## cpoB Cell division coordinator CpoB, Bordetella pertussis [Q7VU05]

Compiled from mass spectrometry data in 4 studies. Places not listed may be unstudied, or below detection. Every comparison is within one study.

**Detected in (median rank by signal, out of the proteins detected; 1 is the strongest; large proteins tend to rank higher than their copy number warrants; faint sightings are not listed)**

• cultured cells — #240 of 1500 (4 studies, 120 to 360)

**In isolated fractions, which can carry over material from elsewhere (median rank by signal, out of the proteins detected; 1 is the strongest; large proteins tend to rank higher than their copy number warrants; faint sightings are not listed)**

• cultured cells, culture medium — #140 of 710 (1 study)

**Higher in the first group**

• JN1 rplN 5'-UTR mutant vs wild type [TCA-precipitated culture supernatant of Bordetella pertussis Tohama I grown in Stainer-Scholte medium]: 2.2× (n=3)

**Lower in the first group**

• hfq deletion vs wild type, both in iron-depleted medium [Bordetella pertussis Tohama I cultured in Steiner-Scholte medium]: 3.1× (n=4)